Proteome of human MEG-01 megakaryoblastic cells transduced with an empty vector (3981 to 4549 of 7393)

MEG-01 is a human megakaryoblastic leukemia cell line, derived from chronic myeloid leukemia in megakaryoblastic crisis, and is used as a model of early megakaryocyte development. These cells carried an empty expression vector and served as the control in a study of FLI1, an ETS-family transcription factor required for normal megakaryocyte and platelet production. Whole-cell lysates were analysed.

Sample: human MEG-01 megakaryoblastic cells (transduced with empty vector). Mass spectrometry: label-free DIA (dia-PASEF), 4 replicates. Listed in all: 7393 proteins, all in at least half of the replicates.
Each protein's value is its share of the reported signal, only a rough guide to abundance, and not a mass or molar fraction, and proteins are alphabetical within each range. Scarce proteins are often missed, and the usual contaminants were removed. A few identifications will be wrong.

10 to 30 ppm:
* AAK1 – AP2-associated protein kinase 1
* AAR2 – Protein AAR2 homolog
* ABHD12 – Lysophosphatidylserine lipase ABHD12
* ABHD5 – 1-acylglycerol-3-phosphate O-acyltransferase ABHD5
* ACAA1 – 3-ketoacyl-CoA thiolase, peroxisomal
* ACAD10 – Acyl-CoA dehydrogenase family member 10
* ACBD3 – Golgi resident protein GCP60
* ACSL5 – Long-chain-fatty-acid--CoA ligase 5
* ADA – Adenosine deaminase
* ADO – 2-aminoethanethiol dioxygenase
* AFF4 – AF4/FMR2 family member 4
* AFG1L – AFG1-like ATPase
* AGO1 – Protein argonaute-1
* AGPAT3 – 1-acyl-sn-glycerol-3-phosphate acyltransferase gamma
* AKAP9 – A-kinase anchor protein 9
* ALG2 – Alpha-1,3/1,6-mannosyltransferase ALG2
* ALKBH2 – DNA oxidative demethylase ALKBH2
* AMMECR1 – Nuclear protein AMMECR1
* ANAPC2 – Anaphase-promoting complex subunit 2
* ANKFY1 – Rabankyrin-5
* ANKMY2 – Ankyrin repeat and MYND domain-containing protein 2
* ANKRD28 – Serine/threonine-protein phosphatase 6 regulatory ankyrin repeat subunit A
* ANKS1A – Ankyrin repeat and SAM domain-containing protein 1A
* AP1G2 – AP-1 complex subunit gamma-like 2
* APOBR – Apolipoprotein B receptor
* APP – Amyloid-beta precursor protein
* ARFIP2 – Arfaptin-2
* ARG2 – Arginase-2, mitochondrial
* ARHGAP11A – Rho GTPase-activating protein 11A
* ARHGAP45 – Rho GTPase-activating protein 45
* ARHGAP5 – Rho GTPase-activating protein 5
* ARIH2 – E3 ubiquitin-protein ligase ARIH2
* ARL15 – ADP-ribosylation factor-like protein 15
* ARL6IP6 – ADP-ribosylation factor-like protein 6-interacting protein 6
* ARSB – Arylsulfatase B
* ASCC1 – Activating signal cointegrator 1 complex subunit 1
* ATAD2 – ATPase family AAA domain-containing protein 2
* ATM – Serine-protein kinase ATM
* ATP6AP2 – Renin receptor
* ATP6V1F – V-type proton ATPase subunit F
* ATXN3 – Ataxin-3
* AVEN – Cell death regulator Aven
* B3GALT9 – Beta-1,3-galactosyltransferase 9
* B4GALT1 – Beta-1,4-galactosyltransferase 1
* BICD2 – Protein bicaudal D homolog 2
* BOLA1 – BolA-like protein 1
* BORCS5 – BLOC-1-related complex subunit 5
* BPNT2 – Golgi-resident adenosine 3',5'-bisphosphate 3'-phosphatase
* BRAF – Serine/threonine-protein kinase B-raf
* BRCC3 – Lys-63-specific deubiquitinase BRCC36
* BRD1 – Bromodomain-containing protein 1
* BRD2 – Bromodomain-containing protein 2
* C15orf40 – UPF0235 protein C15orf40
* C19orf12 – Protein C19orf12
* C19orf25 – UPF0449 protein C19orf25
* C1orf122 – Uncharacterized protein C1orf122
* C1orf52 – UPF0690 protein C1orf52
* C5orf22 – UPF0489 protein C5orf22
* CALB1 – Calbindin
* CALCOCO2 – Calcium-binding and coiled-coil domain-containing protein 2
* CAMSAP1 – Calmodulin-regulated spectrin-associated protein 1
* CARNMT1 – Carnosine N-methyltransferase
* CASP10 – Caspase-10
* CASP6 – Caspase-6
* CCDC12 – Coiled-coil domain-containing protein 12
* CCDC90B – Coiled-coil domain-containing protein 90B, mitochondrial
* CCM2 – Cerebral cavernous malformations 2 protein
* CCP110 – Centriolar coiled-coil protein of 110 kDa
* CCZ1B/CCZ1 – Vacuolar fusion protein CCZ1 homolog B
* CD151 – CD151 antigen
* CD59 – CD59 glycoprotein
* CD84 – SLAM family member 5
* CDC20 – Cell division cycle protein 20 homolog
* CDC42BPB – Serine/threonine-protein kinase MRCK beta
* CDC42EP1 – Cdc42 effector protein 1
* CDK11A – Cyclin-dependent kinase 11A
* CDK5RAP1 – Mitochondrial tRNA methylthiotransferase CDK5RAP1
* CDKN2AIPNL – CDKN2AIP N-terminal-like protein
* CDKN2C – Cyclin-dependent kinase 4 inhibitor C
* CEMIP2 – Cell surface hyaluronidase CEMIP2
* CENPB – Major centromere autoantigen B
* CEP41 – Centrosomal protein of 41 kDa
* CEP55 – Centrosomal protein of 55 kDa
* CFAP298 – Cilia- and flagella-associated protein 298
* CHCHD5 – Coiled-coil-helix-coiled-coil-helix domain-containing protein 5
* CHD5 – Chromodomain-helicase-DNA-binding protein 5
* CHD8 – Chromodomain-helicase-DNA-binding protein 8
* CHEK1 – Serine/threonine-protein kinase Chk1
* CHPT1 – Cholinephosphotransferase 1
* CIC – Protein capicua homolog
* CLIC6 – Chloride intracellular channel protein 6
* CMPK2 – UMP-CMP kinase 2, mitochondrial
* CNOT11 – CCR4-NOT transcription complex subunit 11
* CNST – Consortin
* COG2 – Conserved oligomeric Golgi complex subunit 2
* COG5 – Conserved oligomeric Golgi complex subunit 5
* COG6 – Conserved oligomeric Golgi complex subunit 6
* COMMD5 – COMM domain-containing protein 5
* COMMD6 – COMM domain-containing protein 6
* COMMD7 – COMM domain-containing protein 7
* COMMD8 – COMM domain-containing protein 8
* COQ4 – Ubiquinone biosynthesis protein COQ4 homolog, mitochondrial
* CPNE8 – Copine-8
* CRADD – Death domain-containing protein CRADD
* CRBN – Protein cereblon
* CRIPT – Cysteine-rich PDZ-binding protein
* CTBS – Di-N-acetylchitobiase
* CTCF – Transcriptional repressor CTCF
* CTIF – CBP80/20-dependent translation initiation factor
* CTTNBP2 – Cortactin-binding protein 2
* CUL4B – Cullin-4B
* CXorf38 – Uncharacterized protein CXorf38
* CYBC1 – Cytochrome b-245 chaperone 1
* CYTH1/CYTH2 – Cytohesin-1
* DAB2 – Disabled homolog 2
* DBR1 – Lariat debranching enzyme
* DCAF4L2 – DDB1- and CUL4-associated factor 4-like protein 2
* DCAF5 – DDB1- and CUL4-associated factor 5
* DCTN5 – Dynactin subunit 5
* DDX55 – ATP-dependent RNA helicase DDX55
* DECR2 – Peroxisomal 2,4-dienoyl-CoA reductase [(3E)-enoyl-CoA-producing]
* DEF6 – Differentially expressed in FDCP 6 homolog
* DENND4B – DENN domain-containing protein 4B
* DGLUCY – D-glutamate cyclase, mitochondrial
* DHPS – Deoxyhypusine synthase
* DHRS7B – Dehydrogenase/reductase SDR family member 7B
* DHX35 – Probable ATP-dependent RNA helicase DHX35
* DHX40 – Probable ATP-dependent RNA helicase DHX40
* DHX57 – Putative ATP-dependent RNA helicase DHX57
* DIP2B – Disco-interacting protein 2 homolog B
* DMAC2L – ATP synthase subunit s, mitochondrial
* DMAP1 – DNA methyltransferase 1-associated protein 1
* DNAJB4 – DnaJ homolog subfamily B member 4
* DNAJC1 – DnaJ homolog subfamily C member 1
* DNAJC10 – DnaJ homolog subfamily C member 10
* DNAJC17 – DnaJ homolog subfamily C member 17
* DOCK1 – Dedicator of cytokinesis protein 1
* DOCK8 – Dedicator of cytokinesis protein 8
* DPCD – Protein DPCD
* DTNA – Dystrobrevin alpha
* EDEM3 – ER degradation-enhancing alpha-mannosidase-like protein 3
* EEF1AKMT4 – EEF1A lysine methyltransferase 4
* EHMT1 – Histone-lysine N-methyltransferase EHMT1
* ELOA – Elongin-A
* ELP5 – Elongator complex protein 5
* EML2 – Echinoderm microtubule-associated protein-like 2
* ENG – Endoglin
* EOGT – EGF domain-specific O-linked N-acetylglucosamine transferase
* EPHX2 – Bifunctional epoxide hydrolase 2
* ERGIC3 – Endoplasmic reticulum-Golgi intermediate compartment protein 3
* ERICH1 – Glutamate-rich protein 1
* ERLEC1 – Endoplasmic reticulum lectin 1
* EXD2 – Exonuclease 3'-5' domain-containing protein 2
* EXOC1 – Exocyst complex component 1
* EXOC5 – Exocyst complex component 5
* F2RL3 – Proteinase-activated receptor 4
* FAM117A – Protein FAM117A
* FAM118A – Protein FAM118A
* FAM91A1 – Protein FAM91A1
* FASTKD3 – FAST kinase domain-containing protein 3, mitochondrial
* FBXL19 – F-box/LRR-repeat protein 19
* FBXL3 – F-box/LRR-repeat protein 3
* FIBP – Acidic fibroblast growth factor intracellular-binding protein
* FOXJ3 – Forkhead box protein J3
* FSAF1 – 40S small subunit processome assembly factor 1
* FTSJ1 – tRNA (cytidine(32)/guanosine(34)-2'-O)-methyltransferase
* FUCA2 – Plasma alpha-L-fucosidase
* GALT – Galactose-1-phosphate uridylyltransferase
* GBA1 – Lysosomal acid glucosylceramidase
* GCC2 – GRIP and coiled-coil domain-containing protein 2
* GDAP2 – Ganglioside-induced differentiation-associated protein 2
* GFI1B – Zinc finger protein Gfi-1b
* GGPS1 – Geranylgeranyl pyrophosphate synthase
* GIPC1 – PDZ domain-containing protein GIPC1
* GLE1 – mRNA export factor GLE1
* GLG1 – Golgi apparatus protein 1
* GMPR2 – GMP reductase 2
* GNA11 – Guanine nucleotide-binding protein subunit alpha-11
* GNE – Bifunctional UDP-N-acetylglucosamine 2-epimerase/N-acetylmannosamine kinase
* GOLGA4 – Golgin subfamily A member 4
* GOLGA5 – Golgin subfamily A member 5
* GOLM1 – Golgi membrane protein 1
* GPN3 – GPN-loop GTPase 3
* GPX7 – Glutathione peroxidase 7
* GSE1 – Genetic suppressor element 1
* GSK3B – Glycogen synthase kinase-3 beta
* GTF2H1 – General transcription factor IIH subunit 1
* GTF3C6 – General transcription factor 3C polypeptide 6
* GTPBP2 – GTP-binding protein 2
* GTPBP3 – 5-taurinomethyluridine-[tRNA] synthase subunit GTPB3, mitochondrial
* GTPBP6 – Putative GTP-binding protein 6
* GTSE1 – G2 and S phase-expressed protein 1
* GUF1 – Translation factor GUF1, mitochondrial
* GUSB – Beta-glucuronidase
* H1-10 – Histone H1.10
* HACL1 – 2-hydroxyacyl-CoA lyase 1
* HAUS3 – HAUS augmin-like complex subunit 3
* HAUS5 – HAUS augmin-like complex subunit 5
* HAUS7 – HAUS augmin-like complex subunit 7
* HAUS8 – HAUS augmin-like complex subunit 8
* HCFC2 – Host cell factor 2
* HECTD3 – E3 ubiquitin-protein ligase HECTD3
* HELZ – Probable helicase with zinc finger domain
* HMGCS1 – Hydroxymethylglutaryl-CoA synthase, cytoplasmic
* HMGN2 – Non-histone chromosomal protein HMG-17
* HMOX1 – Heme oxygenase 1
* HSDL2 – Hydroxysteroid dehydrogenase-like protein 2
* HSPG2 – Basement membrane-specific heparan sulfate proteoglycan core protein
* HYCC1 – Hyccin
* IBTK – Inhibitor of Bruton tyrosine kinase
* ICAM5 – Intercellular adhesion molecule 5
* ICMT – Protein-S-isoprenylcysteine O-methyltransferase
* IFI35 – Interferon-induced 35 kDa protein
* IKBKB – Inhibitor of nuclear factor kappa-B kinase subunit beta
* IL1RAP – Interleukin-1 receptor accessory protein
* INIP – SOSS complex subunit C
* INO80C – INO80 complex subunit C
* INPP5B – Type II inositol 1,4,5-trisphosphate 5-phosphatase
* INPP5F – Phosphatidylinositide phosphatase SAC2
* INPP5K – Inositol polyphosphate 5-phosphatase K
* INTS12 – Integrator complex subunit 12
* INTS4 – Integrator complex subunit 4
* INTS7 – Integrator complex subunit 7
* IREB2 – Iron-responsive element-binding protein 2
* IRF2BP2 – Interferon regulatory factor 2-binding protein 2
* ISCA1 – Iron-sulfur cluster assembly 1 homolog, mitochondrial
* ISCU – Iron-sulfur cluster assembly enzyme ISCU
* ISG20L2 – Interferon-stimulated 20 kDa exonuclease-like 2
* ITGAM – Integrin alpha-M
* JAGN1 – Protein jagunal homolog 1
* JAM3 – Junctional adhesion molecule C
* KCNK6 – Potassium channel subfamily K member 6
* KCNN4 – Intermediate conductance calcium-activated potassium channel protein 4
* KDELR1 – ER lumen protein-retaining receptor 1
* KDM4B – Lysine-specific demethylase 4B
* KIAA2013 – Uncharacterized protein KIAA2013
* KIDINS220 – Kinase D-interacting substrate of 220 kDa
* KIF13B – Kinesin-like protein KIF13B
* KIF23 – Kinesin-like protein KIF23
* KLHL18 – Kelch-like protein 18
* KNOP1 – Lysine-rich nucleolar protein 1
* KNTC1 – Kinetochore-associated protein 1
* L3MBTL3 – Lethal(3)malignant brain tumor-like protein 3
* LAMB1 – Laminin subunit beta-1
* LDAF1 – Lipid droplet assembly factor 1
* LIPA – Lysosomal acid lipase/cholesteryl ester hydrolase
* LPCAT2 – Lysophosphatidylcholine acyltransferase 2
* LRPAP1 – Alpha-2-macroglobulin receptor-associated protein
* LRRC41 – Leucine-rich repeat-containing protein 41
* LRRC8C – Volume-regulated anion channel subunit LRRC8C
* LYRM4 – LYR motif-containing protein 4
* LYSMD2 – LysM and putative peptidoglycan-binding domain-containing protein 2
* MAGI1 – Membrane-associated guanylate kinase, WW and PDZ domain-containing protein 1
* MAN2A1 – Alpha-mannosidase 2
* MAN2B2 – Epididymis-specific alpha-mannosidase
* MAP2K4 – Dual specificity mitogen-activated protein kinase kinase 4
* MAPK9 – Mitogen-activated protein kinase 9
* MAPKAPK2 – MAP kinase-activated protein kinase 2
* MARK2 – Serine/threonine-protein kinase MARK2
* MDP1 – Magnesium-dependent phosphatase 1
* MECP2 – Methyl-CpG-binding protein 2
* MED12 – Mediator of RNA polymerase II transcription subunit 12
* MED17 – Mediator of RNA polymerase II transcription subunit 17
* MED20 – Mediator of RNA polymerase II transcription subunit 20
* MED24 – Mediator of RNA polymerase II transcription subunit 24
* MED27 – Mediator of RNA polymerase II transcription subunit 27
* MEN1 – Menin
* METAP1D – Methionine aminopeptidase 1D, mitochondrial
* METTL17 – Ribosome assembly protein METTL17, mitochondrial
* METTL3 – N(6)-adenosine-methyltransferase catalytic subunit METTL3
* METTL9 – Protein-L-histidine N-pros-methyltransferase
* MFF – Mitochondrial fission factor
* MFSD1 – Lysosomal dipeptide transporter MFSD1
* MGAT2 – Alpha-1,6-mannosyl-glycoprotein 2-beta-N-acetylglucosaminyltransferase
* MIA3 – Transport and Golgi organization protein 1 homolog
* MICOS13 – MICOS complex subunit MIC13
* MICU1 – Calcium uptake protein 1, mitochondrial
* MKLN1 – Muskelin
* MLF2 – Myeloid leukemia factor 2
* MLLT1 – Protein ENL
* MLST8 – Target of rapamycin complex subunit LST8
* MOB3B – MOB kinase activator 3B
* MON2 – Protein MON2 homolog
* MORF4L2 – Mortality factor 4-like protein 2
* MRFAP1 – MORF4 family-associated protein 1
* MRM1 – rRNA methyltransferase 1, mitochondrial
* MRPL33 – Large ribosomal subunit protein bL33m
* MTERF1 – Transcription termination factor 1, mitochondrial
* MTFMT – Methionyl-tRNA formyltransferase, mitochondrial
* MTFR1L – Mitochondrial fission regulator 1-like
* MTHFS – 5-formyltetrahydrofolate cyclo-ligase
* MTMR12 – Myotubularin-related protein 12
* MTR – Methionine synthase
* MTURN – Maturin
* MYD88 – Myeloid differentiation primary response protein MyD88
* MYO5C – Unconventional myosin-Vc
* N4BP2L2 – NEDD4-binding protein 2-like 2
* NAA30 – N-alpha-acetyltransferase 30
* NAAA – N-acylethanolamine-hydrolyzing acid amidase
* NCEH1 – Neutral cholesterol ester hydrolase 1
* NCKIPSD – NCK-interacting protein with SH3 domain
* NCOR1 – Nuclear receptor corepressor 1
* NDC80 – Kinetochore protein NDC80 homolog
* NDUFAF5 – Arginine-hydroxylase NDUFAF5, mitochondrial
* NENF – Neudesin
* NF1 – Neurofibromin
* NFIC – Nuclear factor 1 C-type
* NKTR – NK-tumor recognition protein
* NME3 – Nucleoside diphosphate kinase 3
* NMNAT1 – Nicotinamide/nicotinic acid mononucleotide adenylyltransferase 1
* NOA1 – Nitric oxide-associated protein 1
* NOMO2 – BOS complex subunit NOMO2
* NR2C2AP – Nuclear receptor 2C2-associated protein
* NSMCE2 – E3 SUMO-protein ligase NSE2
* NSMCE4A – Non-structural maintenance of chromosomes element 4 homolog A
* NT5C2 – Cytosolic purine 5'-nucleotidase
* NT5C3B – 7-methylguanosine phosphate-specific 5'-nucleotidase
* NT5DC2 – 5'-nucleotidase domain-containing protein 2
* NUDCD3 – NudC domain-containing protein 3
* NUDT1 – Oxidized purine nucleoside triphosphate hydrolase
* NUDT16L1 – Tudor-interacting repair regulator protein
* NVL – Nuclear valosin-containing protein-like
* OARD1 – ADP-ribose glycohydrolase OARD1
* OBI1 – ORC ubiquitin ligase 1
* OBSL1 – Obscurin-like protein 1
* OGFOD3 – 2-oxoglutarate and iron-dependent oxygenase domain-containing protein 3
* ORC6 – Origin recognition complex subunit 6
* OTUD4 – OTU domain-containing protein 4
* OVCA2 – Esterase OVCA2
* OXSM – 3-oxoacyl-[acyl-carrier-protein] synthase, mitochondrial
* P4HA1 – Prolyl 4-hydroxylase subunit alpha-1
* PAK4 – Serine/threonine-protein kinase PAK 4
* PAPSS2 – Bifunctional 3'-phosphoadenosine 5'-phosphosulfate synthase 2
* PARS2 – Probable proline--tRNA ligase, mitochondrial
* PAXX – Protein PAXX
* PCF11 – Pre-mRNA cleavage complex 2 protein Pcf11
* PDCL – Phosducin-like protein
* PDE6D – Retinal rod rhodopsin-sensitive cGMP 3',5'-cyclic phosphodiesterase subunit delta
* PDLIM2 – PDZ and LIM domain protein 2
* PDP1 – [Pyruvate dehydrogenase [acetyl-transferring]]-phosphatase 1, mitochondrial
* PEA15 – Astrocytic phosphoprotein PEA-15
* PFKFB3 – 6-phosphofructo-2-kinase/fructose-2,6-bisphosphatase 3
* PGM2L1 – Glucose 1,6-bisphosphate synthase
* PHACTR4 – Phosphatase and actin regulator 4
* PHF14 – PHD finger protein 14
* PHKA2 – Phosphorylase b kinase regulatory subunit alpha, liver isoform
* PHKG2 – Phosphorylase b kinase gamma catalytic chain, liver/testis isoform
* PIGT – GPI-anchor transamidase component PIGT
* PIGU – GPI-anchor transamidase component PIGU
* PIK3R4 – Phosphoinositide 3-kinase regulatory subunit 4
* PINX1 – PIN2/TERF1-interacting telomerase inhibitor 1
* PIR – Pirin
* PITPNA – Phosphatidylinositol transfer protein alpha isoform
* PLCG1 – 1-phosphatidylinositol 4,5-bisphosphate phosphodiesterase gamma-1
* PMS1 – PMS1 protein homolog 1
* PNISR – Arginine/serine-rich protein PNISR
* POLA2 – DNA polymerase alpha subunit B
* POLG – DNA polymerase subunit gamma-1
* POLR3C – DNA-directed RNA polymerase III subunit RPC3
* POP5 – Ribonuclease P/MRP protein subunit POP5
* PPCDC – Phosphopantothenoylcysteine decarboxylase
* PPP1R12C – Protein phosphatase 1 regulatory subunit 12C
* PPP1R9B – Neurabin-2
* PPP2R1B – Serine/threonine-protein phosphatase 2A 65 kDa regulatory subunit A beta isoform
* PPP2R2D – Serine/threonine-protein phosphatase 2A 55 kDa regulatory subunit B delta isoform
* PPP2R5E – Serine/threonine-protein phosphatase 2A 56 kDa regulatory subunit epsilon isoform
* PPP4C – Serine/threonine-protein phosphatase 4 catalytic subunit
* PRCC – Proline-rich protein PRCC
* PRKCI – Protein kinase C iota type
* PRORP – Mitochondrial ribonuclease P catalytic subunit
* PTDSS2 – Phosphatidylserine synthase 2
* PTER – N-acetyltaurine hydrolase
* PTP4A2 – Protein tyrosine phosphatase type IVA 2
* PUM2 – Pumilio homolog 2
* PURB – Transcriptional regulator protein Pur-beta
* PUS3 – tRNA pseudouridine(38/39) synthase
* PYGM – Glycogen phosphorylase, muscle form
* QRSL1 – Glutamyl-tRNA(Gln) amidotransferase subunit A, mitochondrial
* QTRT2 – Queuine tRNA-ribosyltransferase accessory subunit 2
* R3HCC1 – R3H and coiled-coil domain-containing protein 1
* R3HDM1 – R3H domain-containing protein 1
* RAB24 – Ras-related protein Rab-24
* RAB27A – Ras-related protein Rab-27A
* RAB33A – Ras-related protein Rab-33A
* RAB38 – Ras-related protein Rab-38
* RABGAP1L – Rab GTPase-activating protein 1-like
* RABGGTB – Geranylgeranyl transferase type-2 subunit beta
* RALGAPB – Ral GTPase-activating protein subunit beta
* RAP2C – Ras-related protein Rap-2c
* RASA3 – Ras GTPase-activating protein 3
* RASGRP2 – RAS guanyl-releasing protein 2
* RASSF2 – Ras association domain-containing protein 2
* RAVER2 – Ribonucleoprotein PTB-binding 2
* RBFOX2 – RNA binding protein fox-1 homolog 2
* RBMX2 – RNA-binding motif protein, X-linked 2
* RBMXL1 – RNA binding motif protein, X-linked-like-1
* RCC1L – RCC1-like G exchanging factor-like protein
* RCE1 – CAAX prenyl protease 2
* RCOR3 – REST corepressor 3
* RENBP – N-acylglucosamine 2-epimerase
* REPS1 – RalBP1-associated Eps domain-containing protein 1
* RFC1 – Replication factor C subunit 1
* RFTN1 – Raftlin
* RILPL2 – RILP-like protein 2
* RING1 – E3 ubiquitin-protein ligase RING1
* RIPK2 – Receptor-interacting serine/threonine-protein kinase 2
* RNF114 – E3 ubiquitin-protein ligase RNF114
* RNF138 – E3 ubiquitin-protein ligase RNF138
* RNF14 – E3 ubiquitin-protein ligase RNF14
* RNF170 – E3 ubiquitin-protein ligase RNF170
* RNF181 – E3 ubiquitin-protein ligase RNF181
* RNF214 – RING finger protein 214
* RNF7 – RING-box protein 2
* ROCK2 – Rho-associated protein kinase 2
* RP1L1 – Retinitis pigmentosa 1-like 1 protein
* RPP21 – Ribonuclease P protein subunit p21
* RPS6KA5 – Ribosomal protein S6 kinase alpha-5
* RRAS2 – Ras-related protein R-Ras2
* RREB1 – Ras-responsive element-binding protein 1
* RRM2B – Ribonucleoside-diphosphate reductase subunit M2 B
* RSRC1 – Serine/Arginine-related protein 53
* RTF2 – Replication termination factor 2
* RWDD1 – RWD domain-containing protein 1
* SACS – Sacsin
* SAMD1 – Sterile alpha motif domain-containing protein 1
* SAMHD1 – Deoxynucleoside triphosphate triphosphohydrolase SAMHD1
* SAP130 – Histone deacetylase complex subunit SAP130
* SASS6 – Spindle assembly abnormal protein 6 homolog
* SBF1 – Myotubularin-related protein 5
* SCAF8 – SR-related and CTD-associated factor 8
* SCAMP4 – Secretory carrier-associated membrane protein 4
* SCFD2 – Sec1 family domain-containing protein 2
* SCML2 – Sex comb on midleg-like protein 2
* SCRN3 – Secernin-3
* SDF2 – Stromal cell-derived factor 2
* SEC22A – Vesicle-trafficking protein SEC22a
* SEC24D – Protein transport protein Sec24D
* SELENON – Selenoprotein N
* SEPSECS – O-phosphoseryl-tRNA(Sec) selenium transferase
* SERF2 – Small EDRK-rich factor 2
* SESN2 – Sestrin-2
* SFSWAP – Splicing factor, suppressor of white-apricot homolog
* SGTB – Small glutamine-rich tetratricopeptide repeat-containing protein beta
* SH3BGRL2 – SH3 domain-binding glutamic acid-rich-like protein 2
* SH3GL3 – Endophilin-A3
* SHFL – Shiftless antiviral inhibitor of ribosomal frameshifting protein
* SHMT1 – Serine hydroxymethyltransferase, cytosolic
* SHPK – Sedoheptulokinase
* SIN3B – Paired amphipathic helix protein Sin3b
* SKA2 – Spindle and kinetochore-associated protein 2
* SLBP – Histone RNA hairpin-binding protein
* SLC12A6 – Solute carrier family 12 member 6
* SLC1A4 – Neutral amino acid transporter A
* SLC25A13 – Electrogenic aspartate/glutamate antiporter SLC25A13, mitochondrial
* SLC38A1 – Sodium-coupled neutral amino acid symporter 1
* SLC5A6 – Sodium-dependent multivitamin transporter
* SLU7 – Pre-mRNA-splicing factor SLU7
* SMARCD1 – SWI/SNF-related matrix-associated actin-dependent regulator of chromatin subfamily D member 1
* SMG9 – Nonsense-mediated mRNA decay factor SMG9
* SMPDL3B – Acid sphingomyelinase-like phosphodiesterase 3b
* SNTB2 – Beta-2-syntrophin
* SOCS2 – Suppressor of cytokine signaling 2
* SORBS3 – Vinexin
* SORT1 – Sortilin
* SPAG5 – Sperm-associated antigen 5
* SPC24 – Kinetochore protein Spc24
* SPC25 – Kinetochore protein Spc25
* SPDL1 – Protein Spindly
* SPI1 – Transcription factor PU.1
* SPPL2A – Signal peptide peptidase-like 2A
* SPTB – Spectrin beta chain, erythrocytic
* SQOR – Sulfide:quinone oxidoreductase, mitochondrial
* SRCAP – Helicase SRCAP
* SRFBP1 – Serum response factor-binding protein 1
* SRPK2 – SRSF protein kinase 2
* SSBP2 – Single-stranded DNA-binding protein 2
* SSBP4 – Single-stranded DNA-binding protein 4
* ST3GAL4 – CMP-N-acetylneuraminate-beta-galactosamide-alpha-2,3-sialyltransferase 4
* STAM2 – Signal transducing adapter molecule 2
* STARD7 – StAR-related lipid transfer protein 7, mitochondrial
* STK4 – Serine/threonine-protein kinase 4
* STX16 – Syntaxin-16
* SUDS3 – Sin3 histone deacetylase corepressor complex component SDS3
* SUMF1 – Formylglycine-generating enzyme
* SWAP70 – Switch-associated protein 70
* SYF2 – Pre-mRNA-splicing factor SYF2
* SZRD1 – SUZ RNA-binding domain-containing
* TAF2 – Transcription initiation factor TFIID subunit 2
* TAF8 – Transcription initiation factor TFIID subunit 8
* TAF9 – Transcription initiation factor TFIID subunit 9
* TBC1D10B – TBC1 domain family member 10B
* TBC1D22A – TBC1 domain family member 22A
* TCF12 – Transcription factor 12
* TCP11L1 – T-complex protein 11-like protein 1
* TERF2 – Telomeric repeat-binding factor 2
* TEX264 – Testis-expressed protein 264
* TGFBRAP1 – Transforming growth factor-beta receptor-associated protein 1
* TGS1 – Trimethylguanosine synthase
* THAP12 – 52 kDa repressor of the inhibitor of the protein kinase
* THEM4 – Acyl-coenzyme A thioesterase THEM4
* TLK1 – Serine/threonine-protein kinase tousled-like 1
* TMED3 – Transmembrane emp24 domain-containing protein 3
* TMEM131 – Transmembrane protein 131
* TMEM177 – Transmembrane protein 177
* TMEM68 – DGAT1/2-independent enzyme synthesizing storage lipids
* TMPPE – Transmembrane protein with metallophosphoesterase domain
* TOM1L1 – TOM1-like protein 1
* TOX4 – TOX high mobility group box family member 4
* TP53 – Cellular tumor antigen p53
* TRAPPC11 – Trafficking protein particle complex subunit 11
* TRAPPC12 – Trafficking protein particle complex subunit 12
* TRAPPC2L – Trafficking protein particle complex subunit 2-like protein
* TRIP11 – Thyroid receptor-interacting protein 11
* TRPV2 – Transient receptor potential cation channel subfamily V member 2
* TRUB1 – Pseudouridylate synthase TRUB1
* TSPYL1 – Testis-specific Y-encoded-like protein 1
* TSSC4 – U5 small nuclear ribonucleoprotein TSSC4
* TTC5 – Tetratricopeptide repeat protein 5
* TTF2 – Transcription termination factor 2
* TTK – Dual specificity protein kinase TTK
* TYK2 – Non-receptor tyrosine-protein kinase TYK2
* UBAP1 – Ubiquitin-associated protein 1
* UBE2F – NEDD8-conjugating enzyme UBE2F
* UBE2R2 – Ubiquitin-conjugating enzyme E2 R2
* UBE2T – Ubiquitin-conjugating enzyme E2 T
* UBIAD1 – UbiA prenyltransferase domain-containing protein 1
* UBL7 – Ubiquitin-like protein 7
* UBR1 – E3 ubiquitin-protein ligase UBR1
* UCKL1 – Uridine-cytidine kinase-like 1
* UGDH – UDP-glucose 6-dehydrogenase
* UHRF1 – E3 ubiquitin-protein ligase UHRF1
* UHRF2 – E3 ubiquitin-protein ligase UHRF2
* UNG – Uracil-DNA glycosylase
* UQCC6 – Ubiquinol-cytochrome c reductase complex assembly factor 6
* USE1 – Vesicle transport protein USE1
* USF2 – Upstream stimulatory factor 2
* USP19 – Ubiquitin carboxyl-terminal hydrolase 19
* USP22 – Ubiquitin carboxyl-terminal hydrolase 22
* USP32 – Ubiquitin carboxyl-terminal hydrolase 32
* USP36 – Ubiquitin carboxyl-terminal hydrolase 36
* USP4 – Ubiquitin carboxyl-terminal hydrolase 4
* UVRAG – UV radiation resistance-associated gene protein
* VARS2 – Valine--tRNA ligase, mitochondrial
* VPS45 – Vacuolar protein sorting-associated protein 45
* VPS50 – Syndetin
* VTI1B – Vesicle transport through interaction with t-SNAREs homolog 1B
* VWA8 – von Willebrand factor A domain-containing protein 8
* WASH6P – WAS protein family homolog 6
* WDR11 – WD repeat-containing protein 11
* WDR13 – WD repeat-containing protein 13
* WDR37 – WD repeat-containing protein 37
* WDR41 – WD repeat-containing protein 41
* WDR45B – WD repeat domain phosphoinositide-interacting protein 3
* WDR70 – WD repeat-containing protein 70
* YES1 – Tyrosine-protein kinase Yes
* YIPF3 – Protein YIPF3
* YJU2 – Splicing factor YJU2
* ZC3H13 – Zinc finger CCCH domain-containing protein 13
* ZC3H8 – Zinc finger CCCH domain-containing protein 8
* ZCCHC17 – Zinc finger CCHC domain-containing protein 17
* ZCCHC4 – rRNA N(6)-adenosine-methyltransferase ZCCHC4
* ZCCHC9 – Zinc finger CCHC domain-containing protein 9
* ZMIZ2/ZMIZ1 – Zinc finger MIZ domain-containing protein 2
* ZMYM2 – Zinc finger MYM-type protein 2
* ZNF330 – Zinc finger protein 330
* ZNF384 – Zinc finger protein 384
* ZNF574 – Zinc finger protein 574
* ZNF768 – Zinc finger protein 768
* ZYG11B – Protein zyg-11 homolog B